**Small molecules in rectal contents of healthy adult dogs**

Rectal contents, essentially formed feces, were collected through an abdominal incision from healthy adult hound-type dogs after euthanasia for an unrelated study. Derivatized extracts were analysed by gas chromatography–time-of-flight mass spectrometry.

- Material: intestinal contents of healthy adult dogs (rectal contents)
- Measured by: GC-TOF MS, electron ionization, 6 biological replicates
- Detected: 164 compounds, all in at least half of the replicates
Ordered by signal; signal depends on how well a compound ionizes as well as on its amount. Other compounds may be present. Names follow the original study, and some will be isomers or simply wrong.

- 5-Aminovaleric acid
- Alanine
- Putrescine
- Tyrosine
- Valine
- Stearic acid
- Lysine
- Glutamic acid
- Phenylalanine
- Tryptophan
- N-Methylalanine
- Succinic acid
- Xylose
- Uracil
- Pyroglutamic acid
- Fucose
- 3-(4-Hydroxyphenyl)propionic acid
- Palmitic acid
- Glucose
- 3-(3-Hydroxyphenyl)propionic acid
- 4-Hydroxyphenylacetic acid
- Ornithine
- Myristic acid
- Galactose
- Spermidine
- Ribose
- Ala-Ala
- Nicotinic acid
- 6-Deoxyglucose
- Pelargonic acid
- Methyl galactoside
- Piperidone
- Glycolic acid
- Thymine
- Xanthine
- Cystathionine
- Indole-3-acetic acid
- Hypoxanthine
- Hydroxycarbamic acid
- Benzoic acid
- Norvaline
- Methionine sulfoxide
- Creatinine
- Pipecolic acid
- Pyruvic acid
- Maltose
- 2-Hydroxybutyric acid
- Adenine
- N-Acetylgalactosamine
- 1,5-Anhydroglucitol
- 3-Hydroxybutyric acid
- Phenylacetic acid
- Phenylethylamine
- Pseudouridine
- 4-Hydroxybenzoic acid
- Sorbitol
- Pentadecanoic acid
- Erythritol
- Citrulline
- N-Acetylputrescine
- Lyxose
- Pantothenic acid
- Glyceric acid
- beta-Alanine
- trans-4-Hydroxyproline
- Inosine
- Xylulose
- Heptadecanoic acid
- 3-Phenyllactic acid
- Lyxitol
- Dehydroascorbic acid
- Xylonolactone
- 1,3-Propanediol
- Caprylic acid
- 2-Hydroxyglutaric acid
- Mannose
- 2-Hydroxyhexanoic acid
- Fumaric acid
- 2-Pyrrolidinone
- Ribitol
- Homoserine
- 7-Methylguanine
- N-Acetylornithine
- 1-Methylhydantoin
- 4-Aminobutyric acid
- Thymidine
- Arachidic acid
- N-Acetylaspartic acid
- Guanosine
- 3,6-Anhydrogalactose
- Dihydroxyacetone
- Nicotinamide
- Deoxyguanosine
- 2,4-Diaminobutyric acid
- 3,4-Dihydroxyphenylacetic acid
- Phenylpyruvic acid
- Biphenyl
- Behenic acid
- 2-Deoxytetronic acid
- Spermine
- Glucose 1-phosphate
- 2-Oxobutanoic acid
- Ferulic acid
- Adipic acid
- Caffeic acid
- MG 18:0
- 5-Methoxytryptamine
- Glutaric acid
- Quinic acid
- Uridine
- Allantoic acid
- 2-Ketoisocaproic acid
- Glycerol 3-galactoside
- Fructose
- 4-Hydroxybutyric acid
- UDP-glucuronic acid
- Homocystine
- Vanillic acid
- N-Acetylhexosamine
- Linoleic acid
- Guanine
- Ribonic acid
- Cholesterol
- Cysteinylglycine
- 2,5-Dihydroxypyrazine
- Hexonic acid
- Capric acid
- Levoglucosan
- Azelaic acid
- Threitol
- beta-Sitosterol
- Urocanic acid
- Sinapic acid
- MG 18:1
- Isothreonic acid
- Glycyl-proline
- N6,N6,N6-Trimethyllysine
- Galactinol
- Threonic acid
- Glycyl-Tyrosine
- MG 16:0
- Glycerol 2-phosphate
- Galacturonic acid
- Cellobiose
- Glutamyl-valine
- Succinic semialdehyde
- Glucoheptulose
- Sphingosine
- 5'-Methylthioadenosine
- 2-Oxoglutaric acid
- Xanthosine
- Lactose
- 2,8-Dihydroxyquinoline
- Pinitol
- Xanthurenic acid
- Inositol 4-phosphate
- Maltotriose
- Digalacturonic acid
- Oxalic acid
- Gluconic acid
- Phosphoethanolamine
- Lactamide
- UDP-N-acetylglucosamine
- Orotic acid

The top is led by bacterial metabolites: 5-aminovaleric acid and putrescine rank first and third, and phenolic acids from microbial tyrosine breakdown, 3-(4-hydroxyphenyl)propionic acid, 3-(3-hydroxyphenyl)propionic acid and 4-hydroxyphenylacetic acid, sit within the top 22. Indole-3-acetic acid, a bacterial tryptophan product, is also present.